Title: Arabidopsis thaliana Hypersensitive-induced response protein 1 (HIR1) [Q9FM19]

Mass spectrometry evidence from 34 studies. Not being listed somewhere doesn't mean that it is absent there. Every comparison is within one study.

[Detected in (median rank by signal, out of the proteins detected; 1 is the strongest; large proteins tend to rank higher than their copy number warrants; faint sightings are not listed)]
embryo | no. 620 of 1900 (1 study)
cell suspension culture | no. 1000 of 4800 (1 study)
cultured cells | no. 910 of 3500 (3 studies, 280 to 1000)
leaf trichomes | no. 510 of 940 (1 study)
seedling (Arabidopsis thaliana with Actinacidiphila cocklensis) | no. 1100 of 2400 (1 study)
seed | no. 2000 of 7800 (1 study)
seedling (Arabidopsis thaliana with Actinacidiphila bryophytorum) | no. 1100 of 2400 (1 study)
dry seed | no. 1200 of 2800 (1 study)
leaf | no. 1800 of 3500 (2 studies, 1500 to 2100)
root | no. 2700 of 6600 (5 studies, 1200 to 3300)
shoot | no. 2700 of 6000 (3 studies, 2600 to 2800)
whole plant | no. 2400 of 4600 (5 studies, 1700 to 4300)
seedling | no. 2500 of 4700 (7 studies, 1300 to 4700)
leaf epidermis (Arabidopsis thaliana with Fusarium graminearum) | no. 2500 of 3600 (1 study)

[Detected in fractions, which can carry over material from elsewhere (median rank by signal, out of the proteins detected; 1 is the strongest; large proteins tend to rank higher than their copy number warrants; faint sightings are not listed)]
cultured cells, clathrin-coated vesicles | no. 41 of 3400 (1 study)
inflorescence, nuclei-enriched extract | no. 400 of 3200 (1 study)
root, plasma membrane | no. 580 of 4800 (1 study)
seed, polysomes | no. 880 of 5300 (1 study)
seed, monosomes | no. 1400 of 6300 (1 study)

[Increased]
pNHP1 line vs wild type — leaves of 28-day-old Arabidopsis thaliana plants — 3.6× (n=3)
pNHP2 line vs wild type — leaves of 28-day-old Arabidopsis thaliana plants — 4.2× (n=3)

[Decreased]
phosphate vs phosphate-starved — Arabidopsis thaliana suspension cell cultures — 1.8× (n=4)
phosphite vs phosphate-starved — Arabidopsis thaliana suspension cell cultures — 1.5× (n=4)
96 h white light vs 0 h (etiolated) — whole seedlings of Arabidopsis thaliana Col-0 grown 3 days in the dark — 9.4× (n=3)
150 mM NaCl for 2 days vs untreated, in Col-0 — seedlings of Arabidopsis thaliana Col-0 — 2.3× (n=3)

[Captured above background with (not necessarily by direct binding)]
TurboID-YFP-LTI6b pull-down vs untagged rhm1-1 background — streptavidin pull-downs from biotin-treated rhm1-1 mutant seedlings expressing TurboID-YFP-LTI6b vs streptavidin pull-downs from biotin-treated rhm1-1 mutant seedlings without TurboID construct — quantified only in LTI6b in rhm1-1 (n=3)